== Plasmodium falciparum PF3D7_1209000 Mago-binding protein, putative ==

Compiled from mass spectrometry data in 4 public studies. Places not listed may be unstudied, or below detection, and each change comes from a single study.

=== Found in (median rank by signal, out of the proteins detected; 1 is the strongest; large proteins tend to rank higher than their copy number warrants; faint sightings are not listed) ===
- cultured cells (Plasmodium falciparum with Homo sapiens) [no. 780 of 2500 (1 study)]
- cultured cells [no. 1700 of 3800 (2 studies, 1700 to 1800)]
- asexual blood stage (Plasmodium falciparum with Homo sapiens) [no. 2400 of 5900 (1 study)]
- gametocytes [no. 2900 of 4300 (1 study)]

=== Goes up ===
- GID2 knockout vs wild type — Plasmodium falciparum parasites in cultured human red blood cells, whole cell lysate — 1.7x (n=5)